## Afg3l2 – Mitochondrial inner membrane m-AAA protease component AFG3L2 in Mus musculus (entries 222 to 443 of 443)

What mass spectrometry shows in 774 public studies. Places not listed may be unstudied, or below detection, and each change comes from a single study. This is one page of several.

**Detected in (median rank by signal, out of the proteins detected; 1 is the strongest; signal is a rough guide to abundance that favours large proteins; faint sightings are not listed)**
- motor cortex  #1200 of 2100 (1 study)
- induced regulatory T cells  #1600 of 3800 (1 study)
- CLU177 cells  #1700 of 4100 (1 study)
- quadriceps muscle  #1500 of 3100 (3 studies, 740 to 1700)
- pancreatic cancer organoids  #1900 of 5100 (1 study)
- lung tumor  #1900 of 5000 (2 studies, 1800 to 2000)
- epididymal white adipose tissue  #2000 of 5500 (4 studies, 1100 to 2400)
- leukemia stem cells  #2100 of 6100 (2 studies, 1900 to 2400)
- back skin  #1600 of 3600 (1 study)
- spinal cord macrophages  #2500 of 8400 (1 study)
- Hoxb8-derived macrophages  #2000 of 5100 (2 studies, 1800 to 2100)
- subcutaneous adipose tissue  #2200 of 6200 (2 studies, 1800 to 2600)
- neuroblastoma tumor  #2500 of 8200 (2 studies, 2000 to 3000)
- AML cells  #2100 of 5600 (1 study)
- Hepa 1-6 cells  #2200 of 6100 (2 studies, 2100 to 2300)
- visceral adipose tissue  #2200 of 6300 (2 studies, 2000 to 2400)
- thymus  #2500 of 7800 (3 studies, 2200 to 3000)
- subcutaneous white adipose tissue  #2200 of 6100 (3 studies, 1400 to 2300)
- lung tumor-derived cells  #1200 of 1800 (1 study)
- J774A.1 cells  #2200 of 5900 (1 study)
- pericytes  #2000 of 5000 (1 study)
- neural stem cells  #1800 of 4000 (3 studies, 1300 to 4200)
- hippocampal CA pyramidal cell layer  #1700 of 3800 (1 study)
- rectus femoris muscle  #1500 of 2700 (1 study)
- primary myoblasts  #2000 of 5000 (2 studies, 1400 to 2700)
- anterior presomitic mesoderm  #2500 of 7500 (1 study)
- liver endothelial cells  #1800 of 4100 (1 study)
- cardiac endothelial cells  #1300 of 2100 (1 study)
- T-cell blasts  #1800 of 4100 (1 study)
- microglia  #2200 of 5600 (10 studies, middle half 1700 to 2300)
- C2C12 cells  #2200 of 6100 (2 studies, 1700 to 2800)
- somites  #2500 of 7500 (1 study)
- liver-recruited macrophages  #2000 of 4600 (1 study)
- Hoxb8-FL cells  #1500 of 2600 (1 study)
- forepaw  #1800 of 3500 (1 study)
- posterior presomitic mesoderm  #2600 of 7400 (1 study)
- NCU10K cells  #1800 of 3600 (1 study)
- sciatic nerve  #2500 of 6700 (4 studies, 1700 to 2800)
- alveolar macrophages  #2000 of 4000 (1 study)
- astrocytes  #2600 of 6800 (2 studies, 1800 to 3400)
- dentate gyrus granule cell layer  #1900 of 3700 (1 study)
- bone marrow-derived macrophages (Mus musculus with Mycobacterium avium)  #1500 of 2100 (1 study)
- bone marrow-derived dendritic cells  #1700 of 2900 (2 studies, 1300 to 2200)
- superior mesenteric artery  #1600 of 2400 (1 study)
- small cell lung cancer cells  #2500 of 5700 (1 study)
- lineage-negative bone marrow cells  #2100 of 4000 (1 study)
- cultured microglia  #2800 of 7000 (1 study)
- mIMCD-3 cells  #2400 of 5100 (2 studies, 2300 to 2400)
- cancer-associated fibroblasts  #2500 of 5500 (1 study)
- pancreatic cancer cells  #2800 of 7100 (1 study)
- embryonic cerebral cortex  #2700 of 6200 (2 studies, 2600 to 2700)
- fetal liver HSPCs  #2100 of 3800 (1 study)
- AML12 cells  #2200 of 4100 (3 studies, 1700 to 2400)
- lung neutrophils  #2200 of 3800 (1 study)
- Pfa1 cells  #2300 of 4100 (1 study)
- granulosa cells  #2100 of 3200 (1 study)
- nucleus pulposus  #2400 of 4300 (1 study)
- cortical cultures (Mus musculus with Human alphaherpesvirus 1)  #2400 of 4100 (1 study)
- Hoxb8-derived neutrophils  #2400 of 3900 (1 study)
- bEnd.3 cells  #2800 of 5300 (2 studies, 2500 to 3100)
- paw skin  #3200 of 6900 (2 studies, 2900 to 3500)
- head  #3000 of 5800 (1 study)
- cortical cultures  #2600 of 4200 (1 study)
- blood myeloid cells  #3100 of 6000 (1 study)
- Hoxb8 progenitor cells  #2900 of 4800 (1 study)
- bone marrow monocytes  #2700 of 4100 (1 study)
- mast cells  #3500 of 6600 (1 study)
- bone marrow neutrophils  #2900 of 4200 (1 study)
- retinal progenitor cells  #3300 of 4700 (1 study)
- midbrain  #3400 of 5100 (1 study)
- MutuDC cells  #4400 of 6400 (1 study)
- hippocampal graft (Homo sapiens with Mus musculus)  #5300 of 7600 (1 study)

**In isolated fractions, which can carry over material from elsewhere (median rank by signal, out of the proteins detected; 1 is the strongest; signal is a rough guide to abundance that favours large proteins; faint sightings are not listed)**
- heart, integral membranes  #41 of 1100 (1 study)
- hippocampus, autophagic vesicles  #55 of 1800 (1 study)
- spleen, integral membranes  #91 of 2200 (1 study)
- forebrain, integral membranes  #89 of 1900 (1 study)
- brown adipocytes, mitochondria  #120 of 3200 (1 study)
- kidney, integral membranes  #100 of 1700 (1 study)
- intestine, integral membranes  #120 of 1900 (1 study)
- urinary bladder, integral membranes  #120 of 1800 (1 study)
- lung, integral membranes  #140 of 2200 (1 study)
- heart, membranes  #200 of 3800 (2 studies, 150 to 240)
- skeletal muscle, integral membranes  #110 of 1100 (1 study)
- cerebral cortex, synaptoneurosomes  #360 of 5500 (2 studies, 330 to 390)
- striatum, synaptosomes  #440 of 7800 (1 study)
- brain, membranes  #320 of 3900 (3 studies, 280 to 640)
- brown adipose tissue, mitochondria  #170 of 1100 (7 studies, 73 to 200)
- kidney, extracted fraction  #250 of 2300 (1 study)
- heart, mitochondria  #190 of 990 (10 studies, middle half 160 to 230)
- skeletal muscle, mitochondria  #170 of 800 (2 studies)
- heart, decellularized extracellular matrix  #320 of 2600 (1 study)
- heart left ventricle, soluble fraction  #400 of 3800 (1 study)
- striatum, synaptic mitochondria  #210 of 1000 (1 study)
- kidney, mitochondria  #220 of 1100 (2 studies, 190 to 250)
- primary hepatocytes, insoluble fraction  #310 of 2200 (1 study)
- intestinal organoids, mitochondria  #350 of 2700 (1 study)
- hippocampus, synaptosomes  #460 of 3900 (6 studies, 270 to 1200)
- prefrontal cortex, synaptic membranes  #420 of 3100 (1 study)
- kidney tubular epithelial cells, mitochondria  #290 of 1400 (1 study)
- brain, mitochondria  #380 of 2400 (3 studies, 240 to 570)
- brain, synaptic vesicles  #470 of 3100 (1 study)
- gastrocnemius muscle, soluble fraction  #600 of 4300 (1 study)
- cerebral cortex, synaptic fraction  #370 of 1700 (1 study)
- hippocampus, synaptic membranes  #500 of 2900 (1 study)
- synaptosomes  #470 of 2300 (2 studies, 420 to 530)
- striatum synaptosomes, synaptosomes  #500 of 2500 (1 study)
- striatum, synaptic membranes  #510 of 2700 (2 studies, 430 to 600)
- cerebral cortex, synaptosomes  #800 of 6400 (2 studies, 260 to 1400)
- liver, mitochondria  #460 of 2100 (4 studies, 160 to 650)
- hippocampus, P2 membrane fraction  #540 of 2900 (1 study)
- GT1-7 cells, mitochondria  #610 of 3400 (1 study)
- retina, membranes  #720 of 4200 (1 study)
- primary myoblasts, cytoplasm  #720 of 3800 (1 study)
- spinal cord, insoluble fraction  #760 of 3800 (1 study)
- hippocampus, FACS-sorted mossy fiber synaptosomes  #620 of 2400 (1 study)
- brain, synaptosomes  #540 of 1800 (1 study)
- retina photoreceptor segments, photoreceptor segments  #700 of 3000 (1 study)
- brain, synaptoneurosomes  #860 of 4300 (1 study)
- brain and spinal cord, myelin  #880 of 4400 (1 study)
- GT1-7 cells, light organelle pellet  #820 of 3500 (1 study)
- neocortex, 80S ribosomes  #670 of 2200 (1 study)
- embryonic stem cells, nuclear extract  #960 of 3800 (1 study)
- liver, cytoplasm  #1300 of 6600 (1 study)
- cerebellum, synaptic membranes  #870 of 3000 (1 study)
- bone marrow, membranes  #1500 of 8500 (1 study)
- C2C12 cells, nucleus  #1300 of 5800 (1 study)
- embryonic stem cells, nucleus  #1400 of 6700 (1 study)
- brain, extracellular vesicles  #1000 of 3700 (1 study)
- embryonic fibroblasts, membranes  #1000 of 3700 (1 study)
- stem cells, chromatin  #1300 of 4600 (1 study)
- mesothelial cells, membranes  #1500 of 6000 (1 study)
- liver, nuclear extract  #1600 of 6500 (1 study)
- brain microvessels, microvascular fragments  #1900 of 9100 (1 study)
- C2C12 cells, cytoplasm  #2000 of 6900 (1 study)

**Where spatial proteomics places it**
- mitochondrion  cortical neurons, primary neurons, liver, E14TG2a cells, RAW264.7 cells

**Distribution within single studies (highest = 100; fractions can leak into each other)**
- heart mitochondria 100, kidney mitochondria 92, brown adipose tissue mitochondria 60, liver mitochondria 42
- left ventricle 100, right ventricle 86, right atrium 37, left atrium 36
- kidney 100, lung 10, spleen 5, thymus 3
- BV-2 cells 100, cultured microglia 36, microglia 26
- heart 100, brain 67, large intestine 40, stomach 38, down to lung 23
- sciatic nerve 100, dorsal spinal cord 95, dorsal root ganglion 59, paw skin 31
- fractions of neural stem cells: nucleus 100, whole 59, cytosol 38
- fractions of 4T1 cells: blebbisomes 100, 2800 g pellet 45, motile vesicles 23, large extracellular vesicles 12, down to small extracellular vesicles 1

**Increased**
- 4 weeks vs 1 week of age [brain of C57BL/6J mice]: 2.1× (n=9)
- CYLD-deficient vs wild-type, day 3 of reprogramming [mouse embryonic fibroblasts and early iPSC colonies during reprogramming with Yamanaka factors]: 2× (n=3)
- CYLD-deficient vs wild-type, day 4 of reprogramming [mouse embryonic fibroblasts and early iPSC colonies during reprogramming with Yamanaka factors]: 1.7× (n=3)
- CHIR99021 only (PD0325901 withdrawn) for 3 days vs 2iL [mouse E14Tg2a embryonic stem cells]: 1.5× (n=3)
- COX10 knockout vs wild type [gastrocnemius muscle of adult male mice]: 2.3× (n=3)
- Ssbp1 knockout vs control [ultrapure mitochondria isolated from hearts of 11-week-old mice]: 2.1× (n=5)
- Ssbp1 knockout vs control [ultrapure mitochondria isolated from hearts of 17-week-old mice]: 2.7× (n=5)
- cardiac-specific Cox10 knockout vs wild type [heart of young mice]: 1.3× (n=5)
- Polrmt knockout vs control [Percoll-purified mitochondria from hearts of mice]: 2.2× (n=9)
- Tfam knockout vs control [Percoll-purified mitochondria from hearts of mice]: 2.6× (n=2)
- Mterf4 knockout vs control [Percoll-purified mitochondria from hearts of mice]: 2.8× (n=4)
- Lrpprc knockout vs control [Percoll-purified mitochondria from hearts of mice]: 2.2× (n=3)
- Twnk knockout vs control [Percoll-purified mitochondria from hearts of mice]: 2.1× (n=3)
- 4 weeks vs 1 week of age [kidney of C57BL/6J mice]: 2× (n=10)
- IMT vs vehicle, both on a chow diet [ultrapure mitochondria isolated from liver of adult male C57BL/6N mice on a chow diet]: 1.6× (n=3)
- IMT vs vehicle, both on a high-fat diet [ultrapure mitochondria isolated from liver of adult male C57BL/6N mice on a high-fat diet]: 1.7× (n=3)
- liver-specific Lonp1 knockout vs wild type [liver of mice]: 2.4× (n=3)
- Mettl9 knockout vs wild type [neural stem cells differentiated in culture from mouse E14 embryonic stem cells]: 1.6× (n=3)
- postnatal day 15 vs day 10 [oocytes isolated from mouse ovaries]: 3.2× (n=6)
- 24 h 2D culture of primary hepatocytes vs whole liver [primary hepatocytes isolated from liver of adult male C57BL/6NTac mice and 2D-cultured vs liver of adult male C57BL/6NTac mice]: 4.1× (n=8)
- Mfn2 knockout vs control, at 8 weeks [YFP-high sorted Purkinje neurons of mice]: 2× (n=3)
- Ube2h conditional knockout (Vav1-Cre) vs wild type [sorted blood reticulocytes of mice]: 1.3× (n=3)
- zygotene vs leptotene spermatocytes [sorted male germ cells from mouse testis]: 1.8× (n=3)
- cold (5 °C) vs thermoneutral (30 °C), 3 weeks [subcutaneous white adipose tissue of male C57BL/6J mice]: 2.5× (n=5)
- 5% protein vs 20% protein diet, both high-carbohydrate, wild type [white adipose tissue of mice]: 2× (n=4)

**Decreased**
- Lactobacillus reuteri lysate vs untreated, day 8 of differentiation [3T3-L1 adipocytes differentiated in culture]: 1.8× (n=4)
- wild-type C. rodentium-attached cells (6 dpi) vs uninfected [EpCAM+ colonic epithelial cells sorted from distal colon of C57BL/6 mice]: 1.7× (n=3)
- CRM12 C. rodentium-attached cells (6 dpi) vs uninfected [EpCAM+ colonic epithelial cells sorted from distal colon of C57BL/6 mice]: 1.5× (n=3)
- Usp30 knockout vs wild type, IL-2 maintained [in vitro activated cytotoxic T lymphocytes from mouse, maintained in IL-2]: 4.6× (n=4)
- Usp30 knockout vs wild type, both restimulated with anti-CD3 for 4.5 h [in vitro activated cytotoxic T lymphocytes from mouse, maintained in IL-2]: 3.6× (n=4)
- Usp30 knockout vs wild type, both restimulated with anti-CD3 for 4.5 h plus cycloheximide [in vitro activated cytotoxic T lymphocytes from mouse, maintained in IL-2]: 5× (n=4)
- Clpp knockout plus Lonp1 knockdown vs control [immortalized mouse embryonic fibroblasts]: quantified only in control (n=3)
- Lonp1 siRNA knockdown vs non-targeting siRNA, both in Clpp knockout cells [immortalized mouse embryonic fibroblasts]: quantified only in CLPP KO (n=3)
- epiblast-like cells (48 h differentiation) vs naive embryonic stem cells, both wild type [epiblast-like cells differentiated for 48 h from mouse J1 embryonic stem cells vs naive mouse J1 embryonic stem cells cultured in 2i/LIF]: 1.5× (n=3)
- 96 h vs 0 h [mouse embryonic stem cell-derived gastruloids]: 1.5× (n=3)
- 120 h vs 0 h [mouse embryonic stem cell-derived gastruloids]: 1.5× (n=3)
- Rbm20-R636Q homozygous (DCM) vs wild type, both given PBS [hearts of mice]: 1.4× (n=4)
- Rbm20 P635L knock-in vs wild type [NP-40 soluble fraction of left ventricles of 14-17 week old mice]: 1.6× (n=6)
- Rbm20 R636Q knock-in vs wild type [NP-40 soluble fraction of left ventricles of 14-17 week old mice]: 1.7× (n=6)
- LPS (6 h) vs untreated [immortalized mouse macrophages (wild type)]: 1.5× (n=3)
- LPS (6 h) vs untreated, in MARCKS knockout cells [immortalized mouse macrophages with CRISPR MARCKS knockout]: 1.7× (n=3)
- wild-type Citrobacter rodentium infection vs uninfected [intestinal epithelial cells isolated from the colon of mice]: 1.4× (n=2)
- unilateral ureteral obstruction vs sham operation [kidney of adult mice]: 14× (n=5)
- hepatocyte Tsc1 knockout with RagA GTP vs wild type [livers of adult female mice after 24 h fasting]: 1.4× (n=4)
- IgE and IL-4 vs untreated [cultured primary mouse mast cells]: 1.6× (n=4)
- 4F mini-oocytes (day 21) vs in vivo fully grown oocytes [oocyte-like cells (mini-oocytes) induced in culture from mouse embryonic stem cells vs fully grown oocytes collected from ovaries of mice]: 2.1× (n=3)
- 8F mini-oocytes (day 21) vs in vivo fully grown oocytes [oocyte-like cells (mini-oocytes) induced in culture from mouse embryonic stem cells vs fully grown oocytes collected from ovaries of mice]: 2.4× (n=3)
- Pkp2 conditional knockout vs control [right ventricle of mice]: 1.3× (n=5)

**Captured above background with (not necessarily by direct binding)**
- Twinkle-APEX2 vs empty vector [APEX2 proximity-labelling streptavidin pull-downs from mouse C2C12 myoblasts]: quantified only in Twinkle-APEX2 (n=3)
- Twinkle-K320E-APEX2 vs empty vector [APEX2 proximity-labelling streptavidin pull-downs from mouse C2C12 myoblasts]: quantified only in K320E-APEX2 (n=3)
- ATG7(2) pull-down vs empty vector pull-down [anti-FLAG pull-downs from Atg7 knockout mouse embryonic fibroblasts]: 2.8× (n=3)
- hydroxylamine-treated vs no-hydroxylamine control, LPS-stimulated cells [acyl-biotin exchange pull-downs from immortalized mouse bone marrow-derived macrophages]: 3.1× (n=3)
- photocatalyst CAT-S labeling vs no-catalyst control [streptavidin pull-downs of mitochondrial proximity-labeled proteins from dissociated kidney cells of healthy C57BL/6 mice]: 2.5× (n=3)
- HA-FLAG-CCNF pull-down vs HA-FLAG-TBC1D7 pull-down [anti-HA pull-downs from mouse N2a cells stably expressing HA-FLAG-tagged proteins]: 5.2× (n=3)

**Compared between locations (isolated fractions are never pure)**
- MoVes vs small EVs [extracellular vesicles from mouse 4T1 breast cancer cells]: 23× higher (n=3)
- MoVes vs large EVs [extracellular vesicles from mouse 4T1 breast cancer cells]: 1.7× higher (n=3)
- isolated brain endothelial cells vs full brain tissue [Mus musculus]: 1.8× lower (n=4)
- cerebellum vs hippocampus, males [Mus musculus synaptic membranes]: 1.8× lower (n=4)
- dorsal spinal cord vs dorsal root ganglia [Mus musculus]: 1.6× higher (n=6)
- heart vs brown adipose tissue [Mus musculus mitochondria]: 1.8× higher (n=5)
- kidney vs liver [Mus musculus mitochondria]: 2.1× higher (n=5)
- kidney vs liver, ZT4 [Mus musculus nuclear extract]: 1.9× lower (n=3)
- left atrium vs left ventricle [heart tissue of mice]: 2.6× lower (n=3)
- liver vs heart [Mus musculus mitochondria]: 2.4× lower (n=5)
- liver vs brain [Mus musculus]: 1.3× lower (n=2)
- lung vs kidney [Mus musculus]: 12× lower (n=3)
- lung vs liver [Mus musculus membranes]: 2× lower (n=3)
- lung vs liver, ZT7 [Mus musculus nuclear extract]: 1.8× higher (n=3)
- lung vs liver, ZT10 [Mus musculus nuclear extract]: 2.2× lower (n=3)
- nucleus vs whole cell input [mouse neural stem cells]: 1.7× higher (n=4)
- nucleus vs cytosol [mouse neural stem cells]: 2.6× higher (n=4)
- outer nuclear layer vs photoreceptor segments, in control mice [Mus musculus]: 8.9× lower (n=6)
- right atrium vs right ventricle [heart tissue of mice]: 2.3× lower (n=3)
- type IIb vs type I fibers [myosin-heavy-chain-immunolabeled, laser-microdissected skeletal muscle fibers from soleus and tibialis anterior of wild-type mice]: 3.4× lower (n=15)
- type IIx vs type IIb fibers [myosin-heavy-chain-immunolabeled, laser-microdissected skeletal muscle fibers from soleus and tibialis anterior of wild-type mice]: 4.2× higher (n=13)
- exosomes vs parental cell lysate [Mus musculus T-cell blasts]: 8.6× lower (n=3)
- exosomes vs parental cell lysate [Mus musculus T-cell blasts]: 4.5× lower (n=3)
- thymus vs spleen [Mus musculus]: 2× lower (n=3)